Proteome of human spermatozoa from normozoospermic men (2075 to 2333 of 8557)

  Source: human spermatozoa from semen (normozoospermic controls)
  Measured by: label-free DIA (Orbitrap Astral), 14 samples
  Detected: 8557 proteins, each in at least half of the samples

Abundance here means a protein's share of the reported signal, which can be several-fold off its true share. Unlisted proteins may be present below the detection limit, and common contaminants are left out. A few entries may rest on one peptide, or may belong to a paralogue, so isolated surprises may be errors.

Rank,Gene,Share (ppm)
2075,ATG4B,67
2076,DYNC2H1,67
2077,UBE3A,67
2078,PPP2R2A,67
2079,SPATA31D1,67
2080,RSPH3,67
2081,EIF2B4,67
2082,ANXA11,67
2083,CATSPERE,66
2084,C2CD6,66
2085,UBE2L3,66
2086,DDX4,66
2087,TRAPPC5,66
2088,QSOX1,66
2089,ADSS2,66
2090,TSBP1,66
2091,TBK1,66
2092,OSTF1,66
2093,GALNT7,66
2094,WFDC2,66
2095,NDUFB6,66
2096,CLYBL,65
2097,ATXN10,65
2098,GNE,65
2099,EIF2B1,65
2100,TNPO1,65
2101,WFS1,65
2102,C6orf163,65
2103,RUFY1,65
2104,GSTA1,65
2105,ABCD3,65
2106,C6orf89,65
2107,MTRR,65
2108,SH3GL3,65
2109,CHCHD6,65
2110,BSCL2,65
2111,NCLN,65
2112,TF,65
2113,GNMT,65
2114,IQCF2,65
2115,TES,65
2116,SPATA31A1,65
2117,ARFGEF2,65
2118,APPL1,65
2119,RPL27,65
2120,PSMD10,65
2121,NIBAN1,64
2122,NPTN,64
2123,IFT27,64
2124,PYGL,64
2125,SVIP,64
2126,BASP1,64
2127,RANBP6,64
2128,SDF4,64
2129,GLUD1,64
2130,THEM6,64
2131,RGPD8,64
2132,HS1BP3,64
2133,PPP2R5C,64
2134,SPPL2A,64
2135,FAM118B,64
2136,UBL4B,64
2137,NAA10,64
2138,CTSH,64
2139,PITPNA,64
2140,CFAP184,64
2141,CAB39L,63
2142,RPS26,63
2143,MORN3,63
2144,EIF2S2,63
2145,ANK3,63
2146,UBE2R2,63
2147,DDI1,63
2148,PCBD1,63
2149,RAB8B,63
2150,PCBP3,63
2151,FIS1,63
2152,COTL1,63
2153,RPLP1,63
2154,SPOCK3,63
2155,GCLC,63
2156,TFB1M,63
2157,USP40,63
2158,SYNCRIP,63
2159,MYO1B,63
2160,TSNAX,63
2161,ATG7,63
2162,VWA1,63
2163,TIMM44,63
2164,SLC25A21,62
2165,SLC33A1,62
2166,SFRP1,62
2167,FAHD2B,62
2168,BCAP29,62
2169,NAGA,62
2170,COPS7B,62
2171,UBA3,62
2172,ARL4A,62
2173,IMPACT,62
2174,RNF139,62
2175,TXNDC5,62
2176,MICOS13,61
2177,UAP1L1,61
2178,FADS2,61
2179,HMGCS1,61
2180,EMC1,61
2181,ETFRF1,61
2182,ZDHHC20,61
2183,ATP2A3,61
2184,SPAG16,61
2185,UFL1,61
2186,RPL10L,61
2187,DIAPH1,61
2188,MUC2,61
2189,DYNC1LI2,61
2190,ARPC1B,61
2191,PPOX,61
2192,NEU1,61
2193,ANKAR,61
2194,CDC5L,61
2195,FOCAD,61
2196,CBR4,60
2197,ERLN,60
2198,SCO1,60
2199,BRAF,60
2200,ANKFY1,60
2201,HOXD12,60
2202,LPIN1,60
2203,CCDC38,60
2204,CAPN2,60
2205,SRPRA,60
2206,EPS15,60
2207,EHD1,60
2208,LRRC52,60
2209,ATL1,60
2210,C1orf185,60
2211,PAIP1,60
2212,USP2,60
2213,HBA1,60
2214,RFT1,60
2215,FSD1L,60
2216,ANTXRL,60
2217,TSTD1,60
2218,FAM161A,59
2219,CIMIP1,59
2220,NUP85,59
2221,DHCR7,59
2222,QNG1,59
2223,STK33,59
2224,Q6ZUG5,59
2225,AGR2,59
2226,PDCD4,59
2227,SPATA7,59
2228,DPEP2,59
2229,USE1,59
2230,THOP1,59
2231,EFL1,59
2232,MOB2,59
2233,GLA,59
2234,STK11,58
2235,PLBD1,58
2236,CMAS,58
2237,CIMIP3,58
2238,IFT57,58
2239,MCTS1,58
2240,STAT5B,58
2241,HSPG2,58
2242,CSTB,58
2243,RPS15,58
2244,SAFB2,58
2245,ACTR10,58
2246,AFG1L,58
2247,SLC37A4,58
2248,PBDC1,58
2249,SMPD2,58
2250,EIF4E,58
2251,MOSPD3,58
2252,SPTBN1,58
2253,UBE2V2,58
2254,MAGT1,58
2255,PPP2R5E,58
2256,IPO9,58
2257,TPP1,58
2258,MYO1E,58
2259,NDUFA12,57
2260,LYPLA2,57
2261,RHOT1,57
2262,DAP3,57
2263,NAALAD2,57
2264,SPTAN1,57
2265,C10orf53,57
2266,GPR89A/GPR89B,57
2267,POFUT2,57
2268,NLRX1,57
2269,MMAA,57
2270,RAB10,57
2271,SPMIP11,57
2272,DPYSL5,57
2273,MYO5A,57
2274,CATSPERZ,57
2275,BCAR1,57
2276,AHCYL2,57
2277,FAM221B,57
2278,MSRA,57
2279,BBS5,57
2280,CCDC183,57
2281,UBTD2,57
2282,PEX3,57
2283,TNFAIP8L1,56
2284,MOB4,56
2285,BTD,56
2286,DDHD1,56
2287,LRRC57,56
2288,LRPPRC,56
2289,PIP5K1A,56
2290,TMED3,56
2291,ADAM2,56
2292,SGTA,56
2293,GALC,56
2294,COG6,56
2295,EXOC7,56
2296,TWF1,56
2297,VAC14,56
2298,RIN3,56
2299,ASL,56
2300,TWF2,56
2301,TTC21B,56
2302,NUBP1,56
2303,ARHGEF40,56
2304,GMPR,56
2305,EXOC4,56
2306,PIKFYVE,56
2307,LMNB1,56
2308,CSDE1,56
2309,AP3D1,56
2310,CIMAP3,56
2311,ATP6V1D,56
2312,GPAA1,56
2313,DHRS1,56
2314,SEC14L2,56
2315,C10orf67,56
2316,DEFB104A,56
2317,PEX11G,56
2318,FAM91A1,55
2319,TRAPPC1,55
2320,RPL26,55
2321,CDK5,55
2322,ISCA2,55
2323,ADAM21,55
2324,RPL37A,55
2325,MON2,55
2326,TNPO3,55
2327,CFAP69,55
2328,MAP2K4,55
2329,OCIAD1,55
2330,ZG16B,55
2331,TUBA1C,55
2332,HNRNPC,55
2333,IQCA1,55